NifU-like protein, mitochondrial (NFU1), Saccharomyces cerevisiae [P32860]

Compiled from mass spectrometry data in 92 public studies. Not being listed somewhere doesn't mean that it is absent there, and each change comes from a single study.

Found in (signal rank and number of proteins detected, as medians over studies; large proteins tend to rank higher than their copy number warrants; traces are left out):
- colonies [#680 of 2500 (1 study)]
- cultured cells [#940 of 3200 (75 studies, middle half 780 to 1200)]
- meiotic cells [#1300 of 2600 (1 study)]

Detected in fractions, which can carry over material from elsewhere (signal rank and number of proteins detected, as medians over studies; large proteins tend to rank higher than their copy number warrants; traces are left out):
- cultured cells, mitochondria [#260 of 2600 (7 studies, 150 to 440)]
- cultured cells, vacuoles [#320 of 2100 (1 study)]
- cultured cells, 3,000 g pellet [#480 of 3900 (1 study)]
- cultured cells, 1,000 g pellet [#530 of 3900 (1 study)]
- cultured cells, nucleus [#800 of 3400 (2 studies, 610 to 990)]
- cultured cells, soluble fraction [#770 of 2700 (1 study)]

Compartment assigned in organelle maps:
- mitochondrion [yeast cells]

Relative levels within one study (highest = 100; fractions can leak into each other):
- fractions of cultured cells: whole 100, crude membranes 17, carbonate-washed membranes 15, ER membranes, Rtn1 immunoisolation 8
- fractions of cultured cells: 30 kDa filter retentate 100, 50 kDa filter retentate 84, 100 kDa filter retentate 38
- fractions of cultured cells: 3,000 g pellet 100, 1,000 g pellet 84, 6,000 g pellet 25

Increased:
- psr1 psr2 double deletion vs wild type — Saccharomyces cerevisiae P1 strain colonies grown 4 days on GMA medium — 1.5x (n=3)
- Zeocin vs untreated, in wild-type cells — chromatin fraction of alpha-factor G1-arrested Saccharomyces cerevisiae cells — 1.4x (n=3)
- 42 °C for 60 min vs 25 °C, wild type — Saccharomyces cerevisiae cells — 3.5x (n=3)
- 42 °C for 60 min vs 25 °C, Hsf1-depleted Msn2/4-deleted cells — Saccharomyces cerevisiae cells — 5.1x (n=3)
- 37 °C for 60 min vs 25 °C, Hsf1-depleted Msn2/4-deleted cells — Saccharomyces cerevisiae cells — 3.3x (n=3)
- Hsf1 depletion with Msn2/Msn4 deletion vs wild type, at 37 °C for 60 min — Saccharomyces cerevisiae cells — 2.9x (n=3); this study has 2 more such comparisons
- desiccated and rehydrated soluble fraction vs total lysate — clarified lysate of Saccharomyces cerevisiae BY4742 cells from log-phase culture — 1.6x (n=3)

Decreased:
- 42 °C for 30 min vs 25 °C — soluble fraction of Saccharomyces cerevisiae cultures — 1.8x (n=6)
- 46 °C for 10 min vs 25 °C — soluble fraction of Saccharomyces cerevisiae cultures — 2.1x (n=3)
- 46 °C for 30 min vs 25 °C — soluble fraction of Saccharomyces cerevisiae cultures — 3x (n=3)
- ups1Δ vs wild type — Saccharomyces cerevisiae cells grown in synthetic complete glucose medium — 1.8x (n=4)

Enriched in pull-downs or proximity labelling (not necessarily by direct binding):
- intermembrane space APEX vs no APEX, wild type — streptavidin pull-downs of biotinylated proteins from isolated mitochondria of Saccharomyces cerevisiae — 5.8x (n=4)

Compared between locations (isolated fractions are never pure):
- Elo3-isolated ER membranes vs whole cell lysate — Saccharomyces cerevisiae cells expressing Elo3 bait grown in SCD complete medium — 3.1x lower (n=3)
- Rtn1-isolated ER membranes vs whole cell lysate — Saccharomyces cerevisiae cells expressing Rtn1 bait grown in SCD complete medium — 3.2x lower (n=3)